**ENAM, Enamelin in Homo sapiens [Q9NRM1]**

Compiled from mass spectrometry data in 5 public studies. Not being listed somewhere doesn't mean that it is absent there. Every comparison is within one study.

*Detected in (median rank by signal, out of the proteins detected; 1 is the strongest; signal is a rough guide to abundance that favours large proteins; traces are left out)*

- astrocytes: #910 of 5600 (1 study)
- astrocytes (Homo sapiens with Severe acute respiratory syndrome coronavirus 2): #2600 of 5600 (1 study)
- pericytes (Homo sapiens with Severe acute respiratory syndrome coronavirus 2): #3100 of 6500 (1 study)
- low-grade serous ovarian carcinoma cell lines: #2900 of 5500 (1 study)
- pericytes: #3200 of 6500 (1 study)
- pericytes (Homo sapiens with Human immunodeficiency virus 1 with Severe acute respiratory syndrome coronavirus 2): #3400 of 6500 (1 study)
- SUM159PT cells: #3600 of 5600 (1 study)
- MDA-MB-231 cells: #4800 of 7000 (1 study)

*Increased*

- TGF-β1 (10 days) vs untreated [human MCF10A cells]: 1.5× (n=2)
- palbociclib (7 days) vs DMSO, in serum-containing medium [human MDA-MB-231 breast cancer cells]: 1.6× (n=2)
- palbociclib (7 days) vs DMSO, serum-free medium for the last 24 h [human MDA-MB-231 breast cancer cells]: 1.4× (n=3)